Pseudomonas putida Aldehyde dehydrogenase family protein (PP_5258)

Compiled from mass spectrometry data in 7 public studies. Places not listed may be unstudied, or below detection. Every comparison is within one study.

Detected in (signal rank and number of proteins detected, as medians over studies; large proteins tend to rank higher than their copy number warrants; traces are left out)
  cultured cells	no. 840 of 1800 (7 studies, 520 to 1300)

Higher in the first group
  Pseudomonas putida KT2440 wild-type strain cultures | acetate vs glucose as carbon source | 4.8× (n=3)
  Pseudomonas putida KT2440 engineered strain 2595 | 24 h vs 8 h in deepwell plates | 1.6× (n=3)
  Pseudomonas putida KT2440 engineered strain 2595 | 24 h vs 8 h in tubes | 2.3× (n=3)
  Pseudomonas putida KT2440 engineered strain 2595 | 48 h vs 8 h in tubes | 15× (n=3)

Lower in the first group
  Pseudomonas putida KT2440 isoprenol-producing CRISPRi strains | CRISPRi of PP_0813, PP_0814 vs control strain | 3.4× (n=3)
  genome-reduced Pseudomonas putida KT2440 SEM1.4 cells grown on acetate minimal medium | acetate-evolved clone vs parental strain, both grown in 100 mM acetate | 2.5× (n=4)
  genome-reduced Pseudomonas putida KT2440 SEM1.4 cells grown on acetate minimal medium | gacA E197K and fabB L77P double mutant vs parental strain, both grown in 100 mM acetate | 2.2× (n=4)